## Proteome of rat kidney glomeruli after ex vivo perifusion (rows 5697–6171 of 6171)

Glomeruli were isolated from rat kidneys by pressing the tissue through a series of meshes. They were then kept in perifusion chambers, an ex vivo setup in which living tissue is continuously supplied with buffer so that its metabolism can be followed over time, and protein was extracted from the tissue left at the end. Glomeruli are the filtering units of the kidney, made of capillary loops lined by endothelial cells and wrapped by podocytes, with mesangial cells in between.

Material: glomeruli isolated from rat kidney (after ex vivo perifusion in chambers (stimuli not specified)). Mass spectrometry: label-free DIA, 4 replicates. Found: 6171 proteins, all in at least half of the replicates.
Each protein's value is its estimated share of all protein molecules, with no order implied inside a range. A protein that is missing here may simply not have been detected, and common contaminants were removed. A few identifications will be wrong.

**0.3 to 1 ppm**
- Adamts5
- Ank2
- Ano9
- Atm
- Bbs2
- Camsap3
- Ccdc80
- Ccser2
- Champ1
- Chst2
- Dgcr8
- Dgkg
- Dop1b
- Dse
- Frem1
- Ftsj3
- Kalrn
- Lbp
- Lrch1
- Mcm3
- Med4
- Mief1
- Mmp14
- Mta3
- Ncbp3
- Nectin1
- Osbpl11
- P20759, Ig gamma-1 chain C region
- Pfkfb4
- Plekhh2
- Psmg3
- Ptpru
- Rbck1
- Septin10
- Sh3bp1
- Slc20a2
- Snx25
- Sra1
- Tcf25
- Tefm
- Tmem94
- Tsc1
- Ubap2
- Vars2
- Vps13d
- Wdr75
- Wwc3
- Zfyve1

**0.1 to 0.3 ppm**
- AABR07048473.1
- Abcc6
- Acacb
- Adar
- Aftph
- Ago3
- Als2
- Anapc5
- Anapc7
- Ankib1
- Ap5z1
- Apc
- Aptx
- Arhgap32
- Arhgef40
- Arnt
- Atg2b
- Atp13a3
- B3galt5
- B3gnt2
- Birc2
- Bltp2
- Blzf1
- Bptf
- Brd1
- Bsnd
- Btaf1
- C1r
- Card10
- Ccdc85c
- Cd93
- Cdk13
- Cdk16
- Cep131
- Cep295
- Chd1
- Ciao1
- Cic
- Clock
- Cmip
- Cobl
- Comp
- Cpt1b
- Crybg3
- Ctif
- Dagla
- Dcaf1
- Ddx47
- Ddx60
- Dennd1a
- Dennd5b
- Dgkd
- Dgkq
- Dido1
- Dipk1a
- Disp1
- Dlg5
- Dnmt3a
- Dync2h1
- Egfr
- Ehbp1
- Ehmt1
- Eif4enif1
- Erbb4
- Espn
- Etnppl
- Exd2
- F5
- F8
- Fbh1
- Fcsk
- Fer
- Fermt1
- Filip1
- Flcn
- Fry
- Gab1
- Gabpb2
- Garre1
- Gatc
- Gba2
- Gbp5
- Gga1
- Gga3
- Gimap6
- Gjb1
- Gmip
- Gnptab
- Gprin3
- Gramd1b
- Gstm7
- Gxylt1
- Hace1
- Hao1
- Hdac5
- Heatr6
- Heca
- Hectd4
- Hira
- Hkdc1
- Hmcn1
- Hmg20b
- Hmox1
- Hnf4a
- Homer1
- Ifi44l
- Ift172
- Igbp1
- Ipo11
- Ipo8
- Irak4
- Irs1
- Itga2
- Kazn
- Kcnt1
- Kdf1
- Kif12
- Kif13a
- Kmt2a
- Kmt2d
- Kng1
- L1cam
- Lmtk2
- Lrrc41
- Lrrc8e
- Lrrc9
- Ltbp4
- Magi3
- Mapkapk3
- Mcm3ap
- Mcm4
- Mcm5
- Med1
- Med23
- Mgme1
- Mib1
- Micu2
- Mindy4
- Morc2
- Mrtfb
- Mt2
- Mtmr11
- Mtrr
- Mup18
- Nacc2
- Nbeal2
- Nek4
- Nhs
- Nif3l1
- Noc2l
- Noc4l
- Nol11
- Nop14
- Notch1
- Nsun5
- Nt5c3b
- Nt5dc2
- Nudt3
- Nvl
- Oard1
- Osmr
- P3h3
- Pan2
- Pde4dip
- Pex11g
- Phc2
- Phyhipl
- Pigq
- Pik3ca
- Pja1
- Plcb4
- Plekhh3
- Plekhm2
- Plpp6
- Polr3b
- Pop1
- Ppil2
- Ppp1r12b
- Prickle2
- Prkdc
- Prpf40b
- Prrc2b
- Psd3
- Psme4
- Ptk2b
- Pus7
- Qrsl1
- Rab11fip2
- Rbbp6
- Rbl2
- Rbpj
- Rfx5
- Rit1
- Sap30bp
- Sdhaf2
- Sesn3
- Sgms2
- Sgsh
- Sh2d4a
- Sh3tc2
- Shroom3
- Shtn1
- Slc22a24
- Slc22a7
- Slc36a1
- Slc7a5
- Slc9a8
- Slx9
- Smad4
- Smg1
- Snx14
- Sorl1
- Sparcl1
- Spint1
- Srcap
- Srpk2
- Ssh1
- St6galnac4
- St7
- Stk39
- Taf1
- Tasor
- Tbc1d4
- Tbc1d8b
- Tdrkh
- Tle3
- Tmem51
- Tmod1
- Tnfaip1
- Tnip1
- Tpk1
- Trim65
- Trmt1
- Trmt5
- Trpm7
- Ttc13
- Ttc33
- Tubgcp4
- Tut4
- Ubap1
- Ubr5
- Uhrf2
- Ushbp1
- Usp40
- Usp8
- Vrk3
- Wipf1
- Zeb2
- Zfp41
- Zhx1
- Znf652
- Zyg11b

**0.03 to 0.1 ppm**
- Abca7
- Abcc9
- Abl2
- Acot4
- Adgra3
- Ahr
- Ankrd27
- Arhgap42
- Atad2b
- Atf7ip
- Atrnl1
- Baz1a
- Baz2a
- Bicc1
- Btbd2
- Cabin1
- Cadm1
- Clcn4
- Cnot4
- Cpe
- Crebbp
- Cyb5r4
- Ddx31
- Dhcr24
- Dhx57
- Dock2
- Epg5
- Evc
- Fam135a
- Fam169a
- Fam83h
- Fastkd1
- Fstl1
- Gemin5
- Gnmt
- Grb7
- Gtf2h2
- Heph
- Herc1
- Ift122
- Igfbp2
- Ireb2
- Itgax
- Itgb4
- Kdm5a
- Kdm6a
- Kmt2c
- Ksr1
- Ldlr
- Lgals9
- Lpin2
- Lrp6
- Lrrk2
- Map2k5
- Map3k4
- Mau2
- Mdn1
- Mlkl
- Mmp2
- Msh6
- Mthfd2l
- Myo15b
- Ncor2
- Nfrkb
- Ntmt1
- Orc3
- Pcsk5
- Pibf1
- Pik3r6
- Pja2
- Pkhd1
- Polg
- Polr3a
- Polr3e
- Ppat
- Ppp1r37
- Ppp4r3b
- Prkcz
- Pum3
- R3hcc1
- Rapgef6
- Rere
- Rnf25
- Rps6kc1
- Rrp1
- Selenoi
- Serac1
- Serpinb8
- Setd2
- Setd7
- Sipa1l2
- Smg6
- Spen
- Spg11
- Sqle
- St14
- Stau2
- Suz12
- Tbc1d14
- Tnrc6b
- Trim14
- Trmt6
- Tsr1
- Ttc17
- Ubr3
- Uck2
- Ugcg
- Ulk3
- Unc5cl
- Urb2
- Usp32
- Ust5r
- Vps13b
- Wwc1
- Zfp131
- Zfp280d
- Zfx
- Zfyve9

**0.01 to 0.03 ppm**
- Adgre5
- Albfm1
- Alk
- Ap1m2
- Arid5b
- Atxn3
- Chd2
- Cntnap1
- Col3a1
- Col6a4
- Cwh43
- Ddhd2
- Dennd2a
- Dis3l
- Fhip1a
- Fuca2
- Hps1
- Inpp5j
- Lpin3
- Nckipsd
- Nsd3
- Prph
- Ric1
- Sacs
- Secisbp2
- Sh3bp5l
- Speg
- Tent4b
- Top1mt
- Trps1
- Ttc28
- Ttc4
- Usp13
- Usp25
- Vav2
- Wdcp
- Zscan30

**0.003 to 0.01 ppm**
- Cebpz
- Col7a1
- Dipk1b
- Dmwd
- Fhod3
- Klhl25
- Med12
- N4bp2l2
- Sos1
- Urgcp
- Usp34
- Wiz

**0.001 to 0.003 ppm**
- Abcc2
- Dhx32
- Ptprs
- Zfp644

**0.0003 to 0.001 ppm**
Symbol,Protein
Fam20c,FAM20C
Map3k15,mitogen-activated protein kinase kinase kinase
Rpgr-ps1,"Retinitis pigmentosa GTPase regulator, pseudogene 1"

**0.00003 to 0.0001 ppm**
- Sphk1